PRB2, Basic salivary proline-rich protein 2, Homo sapiens

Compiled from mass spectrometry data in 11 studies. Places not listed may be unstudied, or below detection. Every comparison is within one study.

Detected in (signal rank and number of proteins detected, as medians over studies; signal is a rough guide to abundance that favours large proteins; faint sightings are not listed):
* saliva: no. 89 of 810 (6 studies, 32 to 150)
* sputum: no. 170 of 1800 (3 studies, 110 to 620)
* soleus muscle: no. 1200 of 5800 (1 study)

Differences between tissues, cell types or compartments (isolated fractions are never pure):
* PC3 vs 22RV1 cells, both vehicle controls in full medium — Homo sapiens — quantified only in 22RV1 control (n=2)